Copine-3 (Cpne3), Cricetulus griseus [G3I9G3]

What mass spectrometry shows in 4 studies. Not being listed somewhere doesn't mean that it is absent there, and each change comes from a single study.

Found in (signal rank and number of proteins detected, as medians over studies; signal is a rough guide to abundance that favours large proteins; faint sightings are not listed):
* CHO-K1 cells	#1200 of 4400 (3 studies, 660 to 1500)
* CHO cells	#770 of 1100 (1 study)
* CHO-K1GS cells	#3100 of 4700 (1 study)

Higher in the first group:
* stationary phase (168 h) vs exponential growth phase (96 h) — non-antibody-producing CHO-K1GS cells grown in shake-flask culture — 1.6-fold (n=4)